## rplp1 – Large ribosomal subunit protein P1 in Danio rerio [Q6P5K5]

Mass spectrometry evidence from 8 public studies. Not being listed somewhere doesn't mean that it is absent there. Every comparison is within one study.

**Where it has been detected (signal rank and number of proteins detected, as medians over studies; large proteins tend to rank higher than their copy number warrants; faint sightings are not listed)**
- larval trunk	no. 50 of 5700 (1 study)
- PAC2 cells	no. 83 of 6400 (1 study)
- endothelial cells	no. 63 of 2000 (1 study)
- liver	no. 160 of 5200 (1 study)
- heart	no. 390 of 1200 (1 study)
- tectum and habenula	no. 330 of 720 (1 study)
- eye	no. 720 of 2700 (1 study)
- telencephalon	no. 370 of 700 (1 study)
- atrium	no. 1100 of 5300 (1 study)
- ventricle	no. 1100 of 5000 (1 study)